== ZMO1986 – TonB-dependent receptor plug, Zymomonas mobilis ==

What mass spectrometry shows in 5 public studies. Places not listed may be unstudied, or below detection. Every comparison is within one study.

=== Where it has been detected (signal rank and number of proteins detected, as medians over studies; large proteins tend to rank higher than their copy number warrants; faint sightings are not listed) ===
  cultured cells  rank 950 of 1500 (4 studies, 840 to 1100)

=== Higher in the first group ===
  cell pellets of Zymomonas mobilis ZM4 expressing Caulobacter crescentus glycosyl hydrolase GH3 | cellobiose-adapted growth vs glucose growth | quantified only in cellobiose (n=3)
  Zymomonas mobilis ZM4 cells grown in minimal medium with glucose vs Zymomonas mobilis ZM4 cells grown in rich medium with glucose | minimal vs rich medium, anaerobic, growth phase | quantified only in MMG anaerobic growth (n=3)
  Zymomonas mobilis ZM4 cells grown in minimal medium with glucose vs Zymomonas mobilis ZM4 cells grown in rich medium with glucose | minimal vs rich medium, anaerobic, stationary phase | quantified only in MMG anaerobic stationary (n=3)

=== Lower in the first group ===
  Zymomonas mobilis ZM4 cultures grown anaerobically | 25% hydrolysate vs minimal medium | 9.8-fold (n=3)
  Zymomonas mobilis ZM4 cultures grown anaerobically | 100% hydrolysate vs minimal medium | quantified only in Minimal medium (n=3)
  Zymomonas mobilis ZM4 cultures grown anaerobically | 0.1 M isobutanol vs untreated minimal medium | 1.6-fold (n=4)
  Zymomonas mobilis ZM4 cultures grown anaerobically | 0.15 M isobutanol vs untreated minimal medium | 2.5-fold (n=4)